Title: Zea mays ZEAMMB73_Zm00001d002899 – Peroxidase [A0A1D6E530]

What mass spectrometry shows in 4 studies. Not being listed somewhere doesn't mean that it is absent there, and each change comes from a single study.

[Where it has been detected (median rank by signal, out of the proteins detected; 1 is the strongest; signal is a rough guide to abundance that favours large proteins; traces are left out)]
• callus  #40 of 1400 (1 study)
• root  #36 of 980 (2 studies, 27 to 45)
• leaf  #340 of 1500 (1 study)

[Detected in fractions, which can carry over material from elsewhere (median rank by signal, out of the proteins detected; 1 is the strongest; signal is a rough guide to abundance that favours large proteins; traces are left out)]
• root, soluble fraction  #200 of 1100 (1 study)

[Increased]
• callus induced in culture from mature zygotic embryos of maize Tuxpeño VS-535 vs mature zygotic embryos of maize Tuxpeño VS-535 | callus induced from mature embryo (one month) vs mature embryo | quantified only in Callus from mature (n=3)
• leaves of popcorn maize seedlings of the osmotic-sensitive inbred line 1877-3 | PEG osmotic stress vs control in sensitive line | 1.7× (n=3)